**ABLIM1 (Actin binding LIM protein 1) in Macaca mulatta**

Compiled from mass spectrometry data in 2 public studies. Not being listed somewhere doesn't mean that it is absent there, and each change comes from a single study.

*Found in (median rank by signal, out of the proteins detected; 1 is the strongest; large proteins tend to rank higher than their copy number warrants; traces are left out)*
• heart; no. 340 of 3300 (1 study)
• hypothalamus; no. 1000 of 6100 (1 study)
• supramarginal gyrus; no. 1200 of 6200 (1 study)
• superior temporal gyrus; no. 1200 of 6000 (1 study)
• frontal pole; no. 1300 of 6000 (1 study)
• hippocampus; no. 1400 of 5800 (1 study)
• facial skin; no. 1400 of 3400 (1 study)
• femoral vein; no. 1400 of 3300 (1 study)
• ovary; no. 1700 of 4400 (1 study)
• kidney; no. 2000 of 5900 (1 study)
• thymus; no. 2300 of 6800 (1 study)
• carotid artery; no. 1900 of 4500 (1 study)
• skin of back; no. 2100 of 5300 (1 study)
• liver; no. 2000 of 4900 (1 study)
• lung; no. 2400 of 6200 (1 study)
• spleen; no. 2500 of 6400 (1 study)
• aortic arch; no. 2200 of 4800 (1 study)
• thyroid gland; no. 2300 of 5000 (1 study)
• femoral artery; no. 2100 of 3500 (1 study)
• fallopian tube; no. 2800 of 6400 (1 study)
• cecum; no. 3000 of 6500 (1 study)
• ileocecum; no. 2700 of 5300 (1 study)
• duodenum; no. 2800 of 5900 (1 study)
• uterus; no. 2700 of 4800 (1 study)
• pancreas; no. 3000 of 5300 (1 study)
• pituitary gland; no. 3600 of 7200 (1 study)
• stomach; no. 3700 of 6600 (1 study)
• adrenal gland; no. 4200 of 7100 (1 study)

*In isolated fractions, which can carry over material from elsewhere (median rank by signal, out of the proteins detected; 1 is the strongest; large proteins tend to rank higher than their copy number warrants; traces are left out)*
• prefrontal cortex, heat-stable fraction; no. 280 of 1200 (1 study)